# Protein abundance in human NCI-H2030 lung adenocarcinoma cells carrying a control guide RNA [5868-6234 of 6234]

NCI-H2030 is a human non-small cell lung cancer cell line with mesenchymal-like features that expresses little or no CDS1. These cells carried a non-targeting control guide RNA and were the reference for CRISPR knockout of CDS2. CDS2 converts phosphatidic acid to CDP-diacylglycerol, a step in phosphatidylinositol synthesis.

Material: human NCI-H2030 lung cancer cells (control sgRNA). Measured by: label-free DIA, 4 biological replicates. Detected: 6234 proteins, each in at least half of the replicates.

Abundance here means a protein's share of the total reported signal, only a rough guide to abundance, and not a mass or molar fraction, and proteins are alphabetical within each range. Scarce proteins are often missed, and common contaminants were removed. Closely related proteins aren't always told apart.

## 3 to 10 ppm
* AGTPBP1 [Q9UPW5]
* APBB2 [Q92870]
* ATP1A3 [P13637]
* BICRA [Q9NZM4]
* BLTP3B [A0JNW5]
* BNIP3L [O60238]
* BTD [P43251]
* CC2D2A [Q9P2K1]
* CCNL2 [Q96S94]
* CDKN2AIPNL [Q96HQ2]
* CHD3 [Q12873]
* CHDH [Q8NE62]
* CHRAC1 [Q9NRG0]
* CLIP2 [Q9UDT6]
* COQ10B [Q9H8M1]
* COQ7 [Q99807]
* COQ8A [Q8NI60]
* CORO2A [Q92828]
* CTNNAL1 [Q9UBT7]
* DISP2 [A7MBM2]
* ETV6 [P41212]
* EXO1 [Q9UQ84]
* FBXL12 [Q9NXK8]
* FOXJ2 [Q9P0K8]
* GDE1 [Q9NZC3]
* GKAP1 [Q5VSY0]
* GMCL1 [Q96IK5]
* GPR108 [Q9NPR9]
* HAUS3 [Q68CZ6]
* IFRD1 [O00458]
* IFT22 [Q9H7X7]
* KIF3C [O14782]
* L3MBTL2 [Q969R5]
* MADD [Q8WXG6]
* MBTD1 [Q05BQ5]
* MEGF8 [Q7Z7M0]
* METTL15 [A6NJ78]
* MEX3C [Q5U5Q3]
* MTERF3 [Q96E29]
* NSD2 [O96028]
* PNPLA8 [Q9NP80]
* POMT1 [Q9Y6A1]
* PTS [Q03393]
* RAB33B [Q9H082]
* RORA [P35398]
* RPAP2 [Q8IXW5]
* SAMD4B [Q5PRF9]
* SH2D5 [Q6ZV89]
* SH3BP5L [Q7L8J4]
* SLC29A2 [Q14542]
* SMURF2 [Q9HAU4]
* SP140L [Q9H930]
* ST3GAL4 [Q11206]
* TASOR2 [Q5VWN6]
* TENT4A [Q5XG87]
* TFE3 [P19532]
* TMEM120B [A0PK00]
* TNIK [Q9UKE5]
* ZNF414 [Q96IQ9]

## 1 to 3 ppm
* AASDH [Q4L235]
* AGGF1 [Q8N302]
* AGPAT3 [Q9NRZ7]
* AMBRA1 [Q9C0C7]
* AMOTL2 [Q9Y2J4]
* ANKRD11 [Q6UB99]
* ANKRD52 [Q8NB46]
* ANKS3 [Q6ZW76]
* AP3B2 [Q13367]
* ARHGEF17 [Q96PE2]
* ATF6B [Q99941]
* ATG14 [Q6ZNE5]
* ATL1 [Q8WXF7]
* ATP13A3 [Q9H7F0]
* ATR [Q13535]
* B4GALNT1 [Q00973]
* B4GALT3 [O60512]
* BCL2L2 [Q92843]
* BECN1 [Q14457]
* BLM [P54132]
* BNC2 [Q6ZN30]
* BNIP3 [Q12983]
* BRSK2 [Q8IWQ3]
* C22orf39 [Q6P5X5]
* CARMIL3 [Q8ND23]
* CBARP [Q8N350]
* CCM2 [Q9BSQ5]
* CCN1 [O00622]
* CCT6B [Q92526]
* CDC6 [Q99741]
* CDCA2 [Q69YH5]
* CDCA3 [Q99618]
* CDR2 [Q01850]
* CFAP99 [D6REC4]
* CGGBP1 [Q9UFW8]
* CHD7 [Q9P2D1]
* CHSY1 [Q86X52]
* CIR1 [Q86X95]
* CLEC2B [Q92478]
* CLGN [O14967]
* COX11 [Q9Y6N1]
* DAPK3 [O43293]
* DCP2 [Q8IU60]
* DEF6 [Q9H4E7]
* DENND2A [Q9ULE3]
* DFFB [O76075]
* DIPK2A [Q8NDZ4]
* DNMT3A [Q9Y6K1]
* DSG2 [Q14126]
* DTD2 [Q96FN9]
* DTX2 [Q86UW9]
* DYNC2I1 [Q8WVS4]
* EFHD1 [Q9BUP0]
* EGFL7 [Q9UHF1]
* ENGASE [Q8NFI3]
* ENTPD6 [O75354]
* EPC1 [Q9H2F5]
* EPG5 [Q9HCE0]
* ETV3 [P41162]
* EVL [Q9UI08]
* EVPL [Q92817]
* EZH2 [Q15910]
* FAM241A [Q8N8J7]
* FANCG [O15287]
* FANCM [Q8IYD8]
* FBXO11 [Q86XK2]
* FCHO1 [O14526]
* FER [P16591]
* FHIT [P49789]
* FHOD3 [Q2V2M9]
* FN3KRP [Q9HA64]
* FOXJ3 [Q9UPW0]
* FOXO3 [O43524]
* FSAF1 [Q8NDD1]
* FZR1 [Q9UM11]
* GABPB1 [Q06547]
* GALNT12 [Q8IXK2]
* GALT [P07902]
* GARRE1 [O15063]
* GBA2 [Q9HCG7]
* GLDC [P23378]
* GON7 [Q9BXV9]
* GPATCH2L [Q9NWQ4]
* GXYLT1 [Q4G148]
* HAUS7 [Q99871]
* HECTD4 [Q9Y4D8]
* HLA-E [P13747]
* HPS5 [Q9UPZ3]
* HPSE [Q9Y251]
* HUS1 [O60921]
* IFIT5 [Q13325]
* IFT81 [Q8WYA0]
* ING3 [Q9NXR8]
* INIP [Q9NRY2]
* INO80B [Q9C086]
* INPP4B [O15327]
* INPP5J [Q15735]
* IREB2 [P48200]
* ITPKC [Q96DU7]
* ITPRIP [Q8IWB1]
* JADE1 [Q6IE81]
* KANSL2 [Q9H9L4]
* KCTD13 [Q8WZ19]
* KCTD5 [Q9NXV2]
* KDM3A [Q9Y4C1]
* KLF16 [Q9BXK1]
* KMT2B [Q9UMN6]
* KXD1 [Q9BQD3]
* LARP6 [Q9BRS8]
* LDLRAP1 [Q5SW96]
* LMBR1 [Q8WVP7]
* LMTK2 [Q8IWU2]
* LRRC8D [Q7L1W4]
* MAFF [Q9ULX9]
* MAP7D2 [Q96T17]
* MAPK7 [Q13164]
* MARCHF6 [O60337]
* MAST3 [O60307]
* MCL1 [Q07820]
* MED13 [Q9UHV7]
* MED16 [Q9Y2X0]
* MED29 [Q9NX70]
* MFSD4A [Q8N468]
* MFSD9 [Q8NBP5]
* MLKL [Q8NB16]
* MMS22L [Q6ZRQ5]
* MT-ND2/TXK [P03891]
* MTFMT [Q96DP5]
* MTFR1L [Q9H019]
* MTRES1 [Q9P0P8]
* N4BP2 [Q86UW6]
* NEK3 [P51956]
* NOPCHAP1 [Q8N5I9]
* NSMAF [Q92636]
* NUP42 [O15504]
* NXN [Q6DKJ4]
* OMA1 [Q96E52]
* OR51A7 [Q8NH64]
* PAN2 [Q504Q3]
* PANK1 [Q8TE04]
* PCDH1 [Q08174]
* PEX10 [O60683]
* PGS1 [Q32NB8]
* PHF12 [Q96QT6]
* PIK3CD [O00329]
* PLPP6 [Q8IY26]
* PLSCR3 [Q9NRY6]
* PNMA1 [Q8ND90]
* POLI [Q9UNA4]
* POLL [Q9UGP5]
* PPIP5K1 [Q6PFW1]
* PPM1E [Q8WY54]
* PPP1R9A [Q9ULJ8]
* PPP2CA [P67775]
* PRDM10 [Q9NQV6]
* PRKCQ [Q04759]
* PRKCZ [Q05513]
* PRKD1 [Q15139]
* PROCR [Q9UNN8]
* PRPF38B [Q5VTL8]
* PRR16 [Q569H4]
* PTPMT1 [Q8WUK0]
* PWWP3A [Q2TAK8]
* R3HCC1L [Q7Z5L2]
* RAD18 [Q9NS91]
* RAD9A [Q99638]
* RCOR3 [Q9P2K3]
* RFXAP [O00287]
* RHBDF2 [Q6PJF5]
* RHOV [Q96L33]
* RIGI [O95786]
* RNASE4 [P34096]
* RNF10 [Q8N5U6]
* RNF168 [Q8IYW5]
* RNF169 [Q8NCN4]
* RNF4 [P78317]
* RPP21 [Q9H633]
* RRN3 [Q9NYV6]
* RUSC2 [Q8N2Y8]
* SCAI [Q8N9R8]
* SDHAF1 [A6NFY7]
* SECISBP2L [Q93073]
* SENP6 [Q9GZR1]
* SERPINA3 [P01011]
* SGO2 [Q562F6]
* SH3BP4 [Q9P0V3]
* SHARPIN [Q9H0F6]
* SHB [Q15464]
* SHROOM1 [Q2M3G4]
* SIRPA [P78324]
* SLC22A24 [Q8N4F4]
* SLC25A40 [Q8TBP6]
* SLC30A1 [Q9Y6M5]
* SLC35D2 [Q76EJ3]
* SLC35F5 [Q8WV83]
* SLC47A2 [Q86VL8]
* SLC9A1 [P19634]
* SMOC1 [Q9H4F8]
* SNAP25 [P60880]
* SNX21 [Q969T3]
* SNX24 [Q9Y343]
* SNX33 [Q8WV41]
* SP110 [Q9HB58]
* SP2 [Q02086]
* STK16 [O75716]
* SULT1A1 [P50225]
* SYDE1 [Q6ZW31]
* SYNJ2 [O15056]
* SZT2 [Q5T011]
* TAB2 [Q9NYJ8]
* TAB3 [Q8N5C8]
* TAF3 [Q5VWG9]
* TBC1D20 [Q96BZ9]
* TBC1D4/TBC1D1 [O60343]
* TCIRG1 [Q13488]
* THAP12 [O43422]
* TIMM10B [Q9Y5J6]
* TLE1 [Q04724]
* TMEM263 [Q8WUH6]
* TMEM50A [O95807]
* TMUB2 [Q71RG4]
* TOLLIP [Q9H0E2]
* TOR3A [Q9H497]
* TRAF3IP1 [Q8TDR0]
* TRIM46 [Q7Z4K8]
* TSSC4 [Q9Y5U2]
* TTC3 [P53804]
* UBE2G1 [P62253]
* UBTD2 [Q8WUN7]
* UBXN8 [O00124]
* USP30 [Q70CQ3]
* USP40 [Q9NVE5]
* VEZF1 [Q14119]
* VEZT [Q9HBM0]
* VPS54 [Q9P1Q0]
* WASF1 [Q92558]
* WDSUB1 [Q8N9V3]
* WIPI1 [Q5MNZ9]
* YAF2/RYBP [Q8IY57]
* ZBTB1 [Q9Y2K1]
* ZBTB10 [Q96DT7]
* ZBTB7B [O15156]
* ZC3H8 [Q8N5P1]
* ZDHHC3 [Q9NYG2]
* ZFAND5 [O76080]
* ZFP2 [Q6ZN57]
* ZFPM1 [Q8IX07]
* ZHX1 [Q9UKY1]
* ZNF106 [Q9H2Y7]
* ZNF316 [A6NFI3]
* ZNF574 [Q6ZN55]
* ZNF618 [Q5T7W0]
* ZNF770 [Q6IQ21]
* ZWINT [O95229]

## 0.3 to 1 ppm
* BMI1 [P35226]
* C18orf21 [Q32NC0]
* C2orf76 [Q3KRA6]
* CCDC28B [Q9BUN5]
* CDKN1A [P38936]
* CHD6 [Q8TD26]
* CKAP2L [Q8IYA6]
* CLCN6 [P51797]
* CLIP4 [Q8N3C7]
* CPA4 [Q9UI42]
* DCHS1 [Q96JQ0]
* DHX32 [Q7L7V1]
* FAAP100 [Q0VG06]
* FAM219B [Q5XKK7]
* FGD6 [Q6ZV73]
* GNG5 [P63218]
* GPANK1 [O95872]
* KCNN4 [O15554]
* KIF18A [Q8NI77]
* KRT87P/KRT86/KRT83/… [A6NCN2]
* MAPK11 [Q15759]
* MED31 [Q9Y3C7]
* MICA [Q29983]
* MRNIP [Q6NTE8]
* NCOA4 [Q13772]
* NKAPD1 [Q6ZUT1]
* NUDT16 [Q96DE0]
* PACS2 [Q86VP3]
* PEAK1 [Q9H792]
* POLR1H [Q9P1U0]
* RNF149 [Q8NC42]
* SCRN3 [Q0VDG4]
* SETD7 [Q8WTS6]
* SLC9A7 [Q96T83]
* SMOX [Q9NWM0]
* SREBF1 [P36956]
* TMEM131L [A2VDJ0]
* TNRC6A [Q8NDV7]
* TOPBP1 [Q92547]
* TRAF4 [Q9BUZ4]
* TSPAN9 [O75954]
* USP29 [Q9HBJ7]
* UXS1 [Q8NBZ7]
* ZEB1 [P37275]
* ZFYVE21 [Q9BQ24]
* ZNF121/ZNF846/ZNF571/… [P58317]
* ZNF277 [Q9NRM2]
* ZNF696 [Q9H7X3]

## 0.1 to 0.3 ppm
* KLHDC10 [Q6PID8]
* POT1 [Q9NUX5]
* SLC2A13 [Q96QE2]
* SLC39A9 [Q9NUM3]
* TCF7L2 [Q9NQB0]

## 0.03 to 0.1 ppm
* ABHD5 [Q8WTS1]